**Protein content of a non-synaptic mitochondria-enriched fraction from adult male rat prefrontal cortex (rows 1–239 of 956)**

A fraction enriched in non-synaptic mitochondria, meaning mitochondria from cell bodies and glia as opposed to nerve terminals, was isolated from the prefrontal cortex of untreated adult male Wistar rats and analysed by label-free tandem mass spectrometry. Because little material is recovered, samples from several animals were pooled. The animals were controls in a study of chronic social isolation and the antidepressant fluoxetine.

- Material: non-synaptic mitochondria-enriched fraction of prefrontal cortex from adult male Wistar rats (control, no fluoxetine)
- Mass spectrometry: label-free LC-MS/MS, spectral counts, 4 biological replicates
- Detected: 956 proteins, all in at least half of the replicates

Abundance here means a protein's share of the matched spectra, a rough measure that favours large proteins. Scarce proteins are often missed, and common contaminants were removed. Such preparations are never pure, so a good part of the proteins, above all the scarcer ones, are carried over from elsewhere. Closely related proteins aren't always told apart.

Clathrin heavy chain 1 (Cltc) [P11442]: 11000 ppm, usual location: cytoplasmic vesicle membrane and membrane; Spectrin alpha chain, non-erythrocytic 1 (Sptan1) [P16086]: 10000 ppm, usual location: cytoplasm and cytoskeleton; Dynamin-1 (Dnm1) [P21575]: 10000 ppm, usual location: cytoplasmic vesicle and clathrin-coated vesicle; Tubulin beta-4B chain (Tubb4b) [Q6P9T8]: 10000 ppm, usual location: cytoplasm and cytoskeleton; Heat shock protein HSP 90-alpha (Hsp90aa1) [P82995]: 9900 ppm, usual location: nucleus and cytoplasm; Heat shock cognate 71 kDa protein (Hspa8) [P63018]: 9400 ppm, usual location: cytoplasm and melanosome; Creatine kinase B-type (Ckb) [P07335]: 9200 ppm, usual location: cytoplasm and cytosol; Pyruvate kinase PKM (Pkm/Pklr) [P11980]: 9000 ppm, usual location: cytoplasm and nucleus; Dihydropyrimidinase-related protein 2 (Dpysl2) [P47942]: 8900 ppm, usual location: cytoplasm and cytosol; Actin, cytoplasmic 1 (Actb) [P60711]: 8700 ppm, usual location: cytoplasm and cytoskeleton; Alpha-enolase (Eno1) [P04764]: 8600 ppm, usual location: cytoplasm and cell membrane; ATP synthase F(1) complex catalytic subunit beta, mitochondrial (Atp5f1b) [P10719]: 7900 ppm, usual location: mitochondrion; 14-3-3 protein epsilon (Ywhae) [P62260]: 7100 ppm, usual location: nucleus and cytoplasm; Microtubule-associated protein 2 (Map2) [P15146]: 7100 ppm, usual location: cytoplasm and cytoskeleton; Glutamate dehydrogenase 1, mitochondrial (Glud1) [P10860]: 6900 ppm, usual location: mitochondrion and endoplasmic reticulum.
Fructose-bisphosphate aldolase A (Aldoa) [P05065]: 6900 ppm, usual location: cytoplasm and myofibril; Gamma-enolase (Eno2) [P07323]: 6700 ppm, usual location: cytoplasm and cell membrane; Malate dehydrogenase, mitochondrial (Mdh2) [P04636]: 6700 ppm, usual location: mitochondrion; Syntaxin-binding protein 1 (Stxbp1) [P61765]: 6200 ppm, usual location: cytoplasm and cytosol; Rab GDP dissociation inhibitor alpha (Gdi1) [P50398]: 6200 ppm, usual location: cytoplasm and Golgi; Tubulin alpha-1A chain (Tuba1a/Tuba3a) [P68370]: 6100 ppm, usual location: cytoplasm and cytoskeleton; Fructose-bisphosphate aldolase C (Aldoc) [P09117]: 5800 ppm; Transitional endoplasmic reticulum ATPase (Vcp) [P46462]: 5600 ppm, usual location: cytoplasm and cytosol; Aspartate aminotransferase, mitochondrial (Got2) [P00507]: 5500 ppm, usual location: mitochondrion and cell membrane; Neural cell adhesion molecule 1 (Ncam1) [P13596]: 5300 ppm, usual location: cell membrane; Sodium/potassium-transporting ATPase subunit alpha-3 (Atp1a3) [P06687]: 5200 ppm, usual location: cell membrane; Phosphoglycerate kinase 1 (Pgk1) [P16617]: 5200 ppm, usual location: cytoplasm and cytosol; Heat shock 70 kDa protein 4 (Hspa4) [O88600]: 5100 ppm, usual location: cytoplasm; V-type proton ATPase subunit B, brain isoform (Atp6v1b2) [P62815]: 5000 ppm, usual location: apical cell membrane and melanosome; Vesicle-fusing ATPase (Nsf) [Q9QUL6]: 5000 ppm, usual location: cytoplasm.
Aconitate hydratase, mitochondrial (Aco2) [Q9ER34]: 4900 ppm, usual location: mitochondrion; Hexokinase-1 (Hk1/Hk2/Hk3) [P05708]: 4900 ppm, usual location: mitochondrion and cytoplasm; 14-3-3 protein zeta/delta (Ywhaz) [P63102]: 4800 ppm, usual location: cytoplasm and melanosome; Heat shock protein HSP 90-beta (Hsp90ab1) [P34058]: 4700 ppm, usual location: cytoplasm and melanosome; Contactin-1 (Cntn1) [Q63198]: 4700 ppm, usual location: cell membrane; Glucose-6-phosphate isomerase (Gpi) [Q6P6V0]: 4700 ppm, usual location: cytoplasm and secreted; AP-2 complex subunit alpha-2 (Ap2a2) [P18484]: 4600 ppm, usual location: cell membrane and membrane; Synapsin-1 (Syn1) [P09951]: 4600 ppm, usual location: synapse and Golgi; Phosphoglycerate mutase 2 (Pgam2/Pgam1) [P16290]: 4400 ppm; Tenascin-R (Tnr) [Q05546]: 4400 ppm, usual location: secreted and extracellular space; Alpha-actinin-4 (Actn4) [Q9QXQ0]: 4300 ppm, usual location: nucleus and cytoplasm; ATP synthase F(1) complex subunit alpha, mitochondrial (Atp5f1a) [P15999]: 4300 ppm, usual location: mitochondrion and cell membrane; Triosephosphate isomerase (Tpi1) [P48500]: 4300 ppm, usual location: cytoplasm; AP-2 complex subunit beta (Ap2b1) [P62944]: 4200 ppm, usual location: cell membrane and membrane; L-lactate dehydrogenase B chain (Ldhb) [P42123]: 4100 ppm, usual location: cytoplasm and mitochondrion.
Glycogen phosphorylase, brain form (Pygb) [P53534]: 4000 ppm; Microtubule-associated protein 1B (Map1b) [P15205]: 4000 ppm, usual location: cytoplasm and cytoskeleton; 60 kDa heat shock protein, mitochondrial (Hspd1) [P63039]: 4000 ppm, usual location: mitochondrion; Glyceraldehyde-3-phosphate dehydrogenase (Gapdh) [P04797]: 3900 ppm, usual location: cytoplasm and cytosol; Aspartate aminotransferase, cytoplasmic (Got1) [P13221]: 3900 ppm, usual location: cytoplasm; Protein kinase C and casein kinase substrate in neurons protein 1 (Pacsin1) [Q9Z0W5]: 3900 ppm, usual location: cytoplasm and cell projection; Stress-70 protein, mitochondrial (Hspa9) [P48721]: 3800 ppm, usual location: mitochondrion and nucleus; ATP-dependent 6-phosphofructokinase, platelet type (Pfkp) [P47860]: 3800 ppm, usual location: cytoplasm; L-lactate dehydrogenase A chain (Ldha/Ldhc) [P04642]: 3700 ppm, usual location: cytoplasm; Tropomyosin alpha-3 chain (Tpm3) [Q63610]: 3700 ppm, usual location: cytoplasm and cytoskeleton; Ubiquitin-like modifier-activating enzyme 1 (Uba1) [Q5U300]: 3700 ppm, usual location: cytoplasm and mitochondrion; ATP-dependent 6-phosphofructokinase, muscle type (Pfkm) [P47858]: 3400 ppm, usual location: cytoplasm; Dihydrolipoyl dehydrogenase, mitochondrial (Dld) [Q6P6R2]: 3400 ppm, usual location: mitochondrion and nucleus; Calmodulin-1 (Calm1/Calm2/Calm3/…) [P0DP29]: 3300 ppm, usual location: cytoplasm and cytoskeleton; 1-phosphatidylinositol 4,5-bisphosphate phosphodiesterase beta-1 (Plcb1) [P10687]: 3300 ppm, usual location: nucleus and cytoplasm.
Endoplasmic reticulum chaperone BiP (Hspa5) [P06761]: 3200 ppm, usual location: endoplasmic reticulum and melanosome; Brevican core protein (Bcan) [P55068]: 3200 ppm, usual location: secreted and extracellular space; Brain acid soluble protein 1 (Basp1) [Q05175]: 3200 ppm, usual location: cell membrane and cell projection; Syntaxin-1B (Stx1b) [P61265]: 3200 ppm, usual location: membrane; Guanine nucleotide-binding protein G(o) subunit alpha (Gnao1) [P59215]: 3100 ppm, usual location: cell membrane and membrane; Peptidyl-prolyl cis-trans isomerase A (Ppia) [P10111]: 3100 ppm, usual location: cytoplasm and secreted; Syntaxin-1A (Stx1a/Stx2) [P32851]: 3000 ppm, usual location: cytoplasmic vesicle and secretory vesicle; Albumin (Alb) [P02770]: 3000 ppm, usual location: secreted; Dihydropyrimidinase-related protein 1 (Crmp1) [Q62950]: 3000 ppm, usual location: cytoplasm and cytoskeleton; 14-3-3 protein beta/alpha (Ywhab) [P35213]: 3000 ppm, usual location: cytoplasm and melanosome; 14-3-3 protein eta (Ywhah) [P68511]: 3000 ppm, usual location: cytoplasm; Amphiphysin (Amph) [O08838]: 3000 ppm, usual location: cytoplasmic vesicle and secretory vesicle; Malate dehydrogenase, cytoplasmic (Mdh1) [O88989]: 3000 ppm, usual location: cytoplasm and cytosol; Ubiquitin carboxyl-terminal hydrolase isozyme L1 (Uchl1) [Q00981]: 2900 ppm, usual location: cytoplasm and endoplasmic reticulum; Guanine deaminase (Gda) [Q9WTT6]: 2900 ppm.
Transketolase (Tkt) [P50137]: 2800 ppm; Bifunctional purine biosynthesis protein ATIC (Atic) [O35567]: 2800 ppm, usual location: cytoplasm and cytosol; cAMP-dependent protein kinase type II-beta regulatory subunit (Prkar2b) [P12369]: 2800 ppm, usual location: cytoplasm and cell membrane; Ras-related protein Rab-3A (Rab3a) [P63012]: 2700 ppm, usual location: cytoplasm and cytosol; Dihydropyrimidinase-related protein 5 (Dpysl5) [Q9JHU0]: 2700 ppm, usual location: cytoplasm; Protein phosphatase 3 catalytic subunit alpha (Ppp3ca) [P63329]: 2700 ppm, usual location: cytoplasm and cell membrane; Alpha-actinin-1 (Actn1) [Q9Z1P2]: 2700 ppm, usual location: cytoplasm and cytoskeleton; Citrate synthase, mitochondrial (Cs) [Q8VHF5]: 2700 ppm, usual location: mitochondrion; Microtubule-associated protein 6 (Map6) [Q63560]: 2700 ppm, usual location: cytoplasm and cytoskeleton; Calreticulin (Calr) [P18418]: 2600 ppm, usual location: endoplasmic reticulum and cytoplasm; Adenylyl cyclase-associated protein 1 (Cap1) [Q08163]: 2600 ppm, usual location: cell membrane; 2',3'-cyclic-nucleotide 3'-phosphodiesterase (Cnp) [P13233]: 2500 ppm, usual location: membrane and melanosome; Dihydropyrimidinase-related protein 3 (Dpysl3) [Q62952]: 2500 ppm, usual location: cytoplasm and cell projection; Guanine nucleotide-binding protein G(I)/G(S)/G(T) subunit beta-3 (Gnb3/Gnb1) [P52287]: 2500 ppm; Septin-10 (Septin10/Septin7) [Q5PQK1]: 2500 ppm, usual location: cytoplasm and cytoskeleton.
Endophilin-A1 (Sh3gl2) [O35179]: 2500 ppm, usual location: cytoplasm and membrane; Synaptojanin-1 (Synj1) [Q62910]: 2500 ppm, usual location: membrane and cytoplasm; Phosphatidylethanolamine-binding protein 1 (Pebp1) [P31044]: 2400 ppm, usual location: cytoplasm and membrane; Heat shock protein 105 kDa (Hsph1) [Q66HA8]: 2400 ppm, usual location: cytoplasm; Adenylyl cyclase-associated protein 2 (Cap2) [P52481]: 2400 ppm, usual location: cell membrane; Glutathione S-transferase Mu 7 (Gstm7/Gstm4) [P08009]: 2400 ppm, usual location: cytoplasm; T-complex protein 1 subunit beta (Cct2) [Q5XIM9]: 2400 ppm, usual location: cytoplasm; 14-3-3 protein theta (Ywhaq) [P68255]: 2400 ppm, usual location: cytoplasm; Cofilin-1 (Cfl1) [P45592]: 2400 ppm, usual location: nucleus and cytoplasm; Neuromodulin (Gap43) [P07936]: 2400 ppm, usual location: cell membrane and cell projection; Dynamin-1-like protein (Dnm1l) [O35303]: 2300 ppm, usual location: cytoplasm and cytosol; Elongation factor 1-alpha 1 (Eef1a1) [P62630]: 2300 ppm, usual location: cytoplasm and nucleus; WD repeat-containing protein 1 (Wdr1) [Q5RKI0]: 2300 ppm, usual location: cytoplasm and cytoskeleton; Synapsin-2 (Syn2) [Q63537]: 2300 ppm, usual location: synapse; Sodium/potassium-transporting ATPase subunit alpha-1 (Atp1a1/Atp4a) [P06685]: 2300 ppm, usual location: cell membrane and basolateral cell membrane.
Protein disulfide-isomerase A3 (Pdia3) [P11598]: 2300 ppm, usual location: endoplasmic reticulum and melanosome; Microtubule-associated protein 1A (Map1a) [P34926]: 2200 ppm, usual location: cytoplasm and cytoskeleton; Cullin-associated NEDD8-dissociated protein 1 (Cand1) [P97536]: 2200 ppm, usual location: cytoplasm and nucleus; Oxidation resistance protein 1 (Oxr1) [Q4V8B0]: 2200 ppm, usual location: mitochondrion; Acetyl-CoA acetyltransferase, mitochondrial (Acat1) [P17764]: 2200 ppm, usual location: mitochondrion; Rho GDP-dissociation inhibitor 1 (Arhgdia) [Q5XI73]: 2200 ppm, usual location: cytoplasm; Peroxiredoxin-6 (Prdx6) [O35244]: 2100 ppm, usual location: cytoplasm and lysosome; Purine nucleoside phosphorylase (Pnp) [P85973]: 2100 ppm, usual location: cytoplasm; Neurocan core protein (Ncan) [P55067]: 2100 ppm, usual location: secreted; Peroxiredoxin-5, mitochondrial (Prdx5) [Q9R063]: 2100 ppm, usual location: mitochondrion and cytoplasm; Voltage-dependent calcium channel subunit alpha-2/delta-1 (Cacna2d1) [P54290]: 2100 ppm, usual location: membrane and cell membrane; T-complex protein 1 subunit alpha (Tcp1) [P28480]: 2100 ppm, usual location: cytoplasm and cytosol; Tubulin beta-3 chain (Tubb3) [Q4QRB4]: 2100 ppm, usual location: cytoplasm and cytoskeleton; Calcium-dependent secretion activator 1 (Cadps) [Q62717]: 2100 ppm, usual location: synapse and cytoplasmic vesicle; Neuronal cell adhesion molecule (Nrcam) [P97686]: 2100 ppm, usual location: cell membrane and cell projection.
Glutaminase kidney isoform, mitochondrial (Gls) [P13264]: 2100 ppm, usual location: mitochondrion and cytoplasm; Endoplasmin (Hsp90b1) [Q66HD0]: 2100 ppm, usual location: endoplasmic reticulum and sarcoplasmic reticulum lumen; Secernin-1 (Scrn1) [Q6AY84]: 2000 ppm, usual location: cytoplasm; Ras-related protein Rab-1A (Rab1A) [Q6NYB7]: 2000 ppm, usual location: Golgi and endoplasmic reticulum; Peroxiredoxin-1 (Prdx1) [Q63716]: 2000 ppm, usual location: cytoplasm; Plasma membrane calcium-transporting ATPase 2 (Atp2b2) [P11506]: 2000 ppm, usual location: cell membrane and synapse; Receptor-type tyrosine-protein phosphatase zeta (Ptprz1) [Q62656]: 2000 ppm, usual location: cell membrane and secreted; Pyruvate dehydrogenase E1 component subunit beta, mitochondrial (Pdhb) [P49432]: 2000 ppm, usual location: mitochondrion; Synaptosomal-associated protein 25 (Snap25) [P60881]: 2000 ppm, usual location: cytoplasm and perinuclear region; Phosphoglucomutase-1 (Pgm1) [P38652]: 2000 ppm, usual location: cytoplasm; Fascin (Fscn1) [P85845]: 1900 ppm, usual location: cytoplasm and cytosol; Synaptotagmin-1 (Syt1/Syt5) [P21707]: 1900 ppm, usual location: cytoplasmic vesicle and secretory vesicle membrane; Paralemmin-1 (Palm) [Q920Q0]: 1900 ppm, usual location: cell membrane and cell projection; Septin-11 (Septin11) [B3GNI6]: 1900 ppm, usual location: cytoplasm and cytoskeleton; Importin subunit beta-1 (Kpnb1) [P52296]: 1900 ppm, usual location: cytoplasm and nucleus.
Neurochondrin (Ncdn) [O35095]: 1900 ppm, usual location: cytoplasm and cytosol; Aldo-keto reductase family 1 member A1 (Akr1a1) [P51635]: 1900 ppm, usual location: cytoplasm and cytosol; Microtubule-associated protein tau (Mapt) [P19332]: 1900 ppm, usual location: cytoplasm and cytosol; T-complex protein 1 subunit gamma (Cct3) [Q6P502]: 1900 ppm, usual location: cytoplasm; 4-aminobutyrate aminotransferase, mitochondrial (Abat) [P50554]: 1800 ppm, usual location: mitochondrion; Beta-soluble NSF attachment protein (Napb) [P85969]: 1800 ppm, usual location: membrane; Ketimine reductase mu-crystallin (Crym) [Q9QYU4]: 1800 ppm, usual location: cytoplasm; Plasma membrane calcium-transporting ATPase 1 (Atp2b1) [P11505]: 1800 ppm, usual location: cell membrane and basolateral cell membrane; 14-3-3 protein gamma (Ywhag) [P61983]: 1800 ppm, usual location: cytoplasm and cytosol; AP-2 complex subunit mu (Ap2m1) [P84092]: 1800 ppm, usual location: cell membrane and membrane; Serine/threonine-protein phosphatase PP1-alpha catalytic subunit (Ppp1ca) [P62138]: 1800 ppm, usual location: cytoplasm and nucleus; Rab GDP dissociation inhibitor beta (Gdi2) [P50399]: 1800 ppm, usual location: cytoplasm and membrane; Cytosol aminopeptidase (Lap3) [Q68FS4]: 1800 ppm, usual location: cytoplasm; Fumarate hydratase, mitochondrial (Fh) [P14408]: 1800 ppm, usual location: mitochondrion and cytoplasm; Elongation factor 2 (Eef2) [P05197]: 1800 ppm, usual location: cytoplasm and nucleus.
Septin-5 (Septin5) [Q9JJM9]: 1700 ppm, usual location: cytoplasm and cytoskeleton; Dihydropyrimidinase-related protein 4 (Dpysl4) [Q62951]: 1700 ppm, usual location: cytoplasm; Versican core protein (Vcan) [Q9ERB4]: 1700 ppm, usual location: secreted and extracellular space; T-complex protein 1 subunit delta (Cct4) [Q7TPB1]: 1700 ppm, usual location: cytoplasm and melanosome; Ubiquitin thioesterase OTUB1 (Otub1) [B2RYG6]: 1700 ppm, usual location: cytoplasm; Aldehyde dehydrogenase, mitochondrial (Aldh2) [P11884]: 1700 ppm, usual location: mitochondrion; Hyaluronan and proteoglycan link protein 1 (Hapln1) [P03994]: 1700 ppm, usual location: secreted and extracellular space; Coronin-1A (Coro1a) [Q91ZN1]: 1700 ppm, usual location: cytoplasm and cytoskeleton; Serine/threonine-protein phosphatase 2A catalytic subunit beta isoform (Ppp2cb/Ppp4c) [P62716]: 1700 ppm, usual location: cytoplasm and nucleus; Neurofascin (Nfasc) [P97685]: 1700 ppm, usual location: cell membrane; Isocitrate dehydrogenase [NAD] subunit beta, mitochondrial (Idh3B) [Q68FX0]: 1700 ppm, usual location: mitochondrion; Dynein light chain 2, cytoplasmic (Dynll2) [Q78P75]: 1600 ppm, usual location: cytoplasm and cytoskeleton; CD166 antigen (Alcam) [O35112]: 1600 ppm, usual location: cell membrane and cell projection; Clathrin coat assembly protein AP180 (Snap91) [Q05140]: 1600 ppm, usual location: cell membrane and membrane; Isocitrate dehydrogenase [NADP] cytoplasmic (Idh1) [P41562]: 1600 ppm, usual location: cytoplasm and cytosol.
Proteasome subunit alpha type-7 (Psma7) [P48004]: 1600 ppm, usual location: cytoplasm and nucleus; Limbic system-associated membrane protein (Lsamp) [Q62813]: 1600 ppm, usual location: cell membrane; Tubulin beta-5 chain (Tubb5) [P69897]: 1600 ppm, usual location: cytoplasm and cytoskeleton; Dipeptidyl peptidase 3 (Dpp3) [O55096]: 1600 ppm, usual location: cytoplasm; Ornithine aminotransferase, mitochondrial (Oat) [P04182]: 1600 ppm, usual location: mitochondrion; Thy-1 membrane glycoprotein (Thy1) [P01830]: 1600 ppm, usual location: cell membrane; CaM kinase-like vesicle-associated protein (Camkv) [Q63092]: 1600 ppm, usual location: cell membrane and cytoplasmic vesicle membrane; Olfactory marker protein (Omp) [P08523]: 1600 ppm, usual location: cytoplasm; ATP-citrate synthase (Acly) [P16638]: 1600 ppm, usual location: cytoplasm and cytosol; Alpha-adducin (Add1) [Q63028]: 1600 ppm, usual location: cytoplasm and cytoskeleton; Myelin basic protein (Mbp) [P02688]: 1600 ppm, usual location: myelin membrane; F-actin-capping protein subunit beta (Capzb) [Q5XI32]: 1600 ppm, usual location: cytoplasm and cytoskeleton; Platelet-activating factor acetylhydrolase IB subunit alpha (Pafah1b1) [P63004]: 1600 ppm, usual location: cytoplasm and cytoskeleton; S-adenosylhomocysteine hydrolase-like protein 1 (Ahcyl1) [B5DFN2]: 1500 ppm, usual location: endoplasmic reticulum and cytoplasm; Alpha-centractin (Actr1a) [P85515]: 1500 ppm, usual location: cytoplasm and cytoskeleton.
Calcium/calmodulin-dependent protein kinase type II subunit alpha (Camk2a) [P11275]: 1500 ppm, usual location: synapse and postsynaptic density; Superoxide dismutase [Cu-Zn] (Sod1) [P07632]: 1500 ppm, usual location: cytoplasm and nucleus; Apolipoprotein E (Apoe) [P02650]: 1500 ppm, usual location: secreted and extracellular space; Nucleoside diphosphate kinase A (Nme1) [Q05982]: 1500 ppm, usual location: cytoplasm and nucleus; Histone H1.1 (H1-1/H1-6/H1-4) [D4A3K5]: 1500 ppm, usual location: nucleus and chromosome; Sodium/potassium-transporting ATPase subunit beta-1 (Atp1b1) [P07340]: 1500 ppm, usual location: cell membrane and apical cell membrane; Myc box-dependent-interacting protein 1 (Bin1) [O08839]: 1500 ppm, usual location: nucleus and cytoplasm; AP2-associated protein kinase 1 (Aak1) [P0C1X8]: 1500 ppm, usual location: cell membrane and membrane; Succinyl-CoA:3-ketoacid coenzyme A transferase 1, mitochondrial (Oxct1) [B2GV06]: 1500 ppm, usual location: mitochondrion; Glutamine synthetase (Glul) [P09606]: 1500 ppm, usual location: cytoplasm and cytosol; Visinin-like protein 1 (Vsnl1) [P62762]: 1500 ppm; Casein kinase II subunit alpha (Csnk2a1) [P19139]: 1500 ppm, usual location: nucleus; Inositol monophosphatase 1 (Impa1) [P97697]: 1500 ppm, usual location: cytoplasm; Proteasome subunit alpha type-6 (Psma6) [P60901]: 1500 ppm, usual location: cytoplasm and nucleus; Cytosolic non-specific dipeptidase (Cndp2) [Q6Q0N1]: 1500 ppm, usual location: cytoplasm.
Actin-related protein 3 (Actr3) [Q4V7C7]: 1500 ppm, usual location: cytoplasm and cytoskeleton; Parkinson disease protein 7 homolog (Park7) [O88767]: 1400 ppm, usual location: cell membrane and cytoplasm; DNA damage-binding protein 1 (Ddb1) [Q9ESW0]: 1400 ppm, usual location: cytoplasm and nucleus; Adenosylhomocysteinase (Ahcy) [P10760]: 1400 ppm, usual location: cytoplasm and melanosome; Stress-induced-phosphoprotein 1 (Stip1) [O35814]: 1400 ppm, usual location: cytoplasm and nucleus; Protein disulfide-isomerase (P4hb) [P04785]: 1400 ppm, usual location: endoplasmic reticulum and melanosome; MAGUK p55 subfamily member 2 (Mpp2) [D3ZAA9]: 1400 ppm, usual location: cell projection and dendrite; Elongation factor 1-gamma (Eef1g) [Q68FR6]: 1400 ppm; cAMP-dependent protein kinase type II-alpha regulatory subunit (Prkar2a) [P12368]: 1400 ppm, usual location: cytoplasm and cell membrane; Calbindin (Calb1) [P07171]: 1400 ppm; Pyruvate carboxylase, mitochondrial (Pc) [P52873]: 1400 ppm, usual location: mitochondrion; 6-phosphogluconate dehydrogenase, decarboxylating (Pgd) [P85968]: 1400 ppm, usual location: cytoplasm; V-type proton ATPase subunit E 1 (Atp6v1e1) [Q6PCU2]: 1400 ppm, usual location: apical cell membrane and cytoplasmic vesicle; Tubulin beta-2A chain (Tubb2a) [P85108]: 1300 ppm, usual location: cytoplasm and cytoskeleton; Xaa-Pro aminopeptidase 1 (Xpnpep1) [O54975]: 1300 ppm, usual location: cytoplasm.
V-type proton ATPase subunit C 1 (Atp6v1c1) [Q5FVI6]: 1300 ppm, usual location: cytoplasmic vesicle and secretory vesicle; Peroxiredoxin-2 (Prdx2) [P35704]: 1300 ppm, usual location: cytoplasm; Protein phosphatase 1 regulatory subunit 7 (Ppp1r7) [Q5HZV9]: 1300 ppm, usual location: nucleus; Dynactin subunit 2 (Dctn2) [Q6AYH5]: 1300 ppm, usual location: cytoplasm and cytoskeleton; Pyridoxal kinase (Pdxk) [O35331]: 1300 ppm, usual location: cytoplasm and cytosol; Band 4.1-like protein 1 (Epb41l1) [Q9WTP0]: 1300 ppm, usual location: cytoplasm and cytoskeleton; Chronophin (Pdxp) [Q8VD52]: 1300 ppm, usual location: cytoplasm and cytosol; Proteasome subunit alpha type-1 (Psma1) [P18420]: 1300 ppm, usual location: cytoplasm and nucleus; Glial fibrillary acidic protein (Gfap) [P47819]: 1300 ppm, usual location: cytoplasm; Guanine nucleotide-binding protein G(i) subunit alpha-2 (Gnai2) [P04897]: 1300 ppm, usual location: cytoplasm and cell membrane; Fatty acid synthase (Fasn) [P12785]: 1300 ppm, usual location: cytoplasm and melanosome; Lactoylglutathione lyase (Glo1) [Q6P7Q4]: 1300 ppm; Glycogen phosphorylase, muscle form (Pygm) [P09812]: 1200 ppm; Alanine--tRNA ligase, cytoplasmic (Aars1) [P50475]: 1200 ppm, usual location: cytoplasm and nucleus; Ras-related protein Ral-A (Rala) [P63322]: 1200 ppm, usual location: cell membrane and cleavage furrow.
Ezrin (Ezr) [P31977]: 1200 ppm, usual location: apical cell membrane and cell projection; 10 kDa heat shock protein, mitochondrial (Hspe1) [P26772]: 1200 ppm, usual location: mitochondrion; Actin-related protein 2 (Actr2) [Q5M7U6]: 1200 ppm, usual location: cytoplasm and cytoskeleton; Myristoylated alanine-rich C-kinase substrate (Marcks) [P30009]: 1200 ppm, usual location: cell membrane and cytoplasm; Glutathione S-transferase P (Gstp1) [P04906]: 1200 ppm, usual location: cytoplasm and mitochondrion; Oxaloacetate tautomerase Fahd2a, mitochondrial (Fahd2a) [B2RYW9]: 1200 ppm, usual location: mitochondrion; Sodium/potassium-transporting ATPase subunit alpha-2 (Atp1a2/Atp12a/Atp1a4) [P06686]: 1200 ppm, usual location: membrane and cell membrane; Glutathione S-transferase omega-2 (Gsto2/Gsto1) [Q6AXV9]: 1200 ppm; Actin-related protein 2/3 complex subunit 2 (Arpc2) [P85970]: 1200 ppm, usual location: cytoplasm and cytoskeleton; Isocitrate dehydrogenase [NAD] subunit alpha, mitochondrial (Idh3a) [Q99NA5]: 1200 ppm, usual location: mitochondrion; Excitatory amino acid transporter 2 (Slc1a2) [P31596]: 1200 ppm, usual location: cell membrane; Ras-related C3 botulinum toxin substrate 1 (Rac1) [Q6RUV5]: 1200 ppm, usual location: cell membrane and melanosome; V-type proton ATPase 116 kDa subunit a 1 (Atp6v0a1) [P25286]: 1200 ppm, usual location: cytoplasmic vesicle and clathrin-coated vesicle membrane; Pyruvate dehydrogenase E1 component subunit alpha, somatic form, mitochondrial (Pdha1) [P26284]: 1100 ppm, usual location: mitochondrion.

Mitochondrial proteins such as ATP synthase subunits, glutamate dehydrogenase, malate dehydrogenase 2 and aconitase are prominent. However, the top ranks are held by clathrin, spectrin, dynamin-1 and tubulins, and synaptic proteins such as synapsin-1 are also abundant, so the preparation is a crude enrichment that also contains much cytosolic and synaptic material. It should not be read as a pure mitochondrial proteome.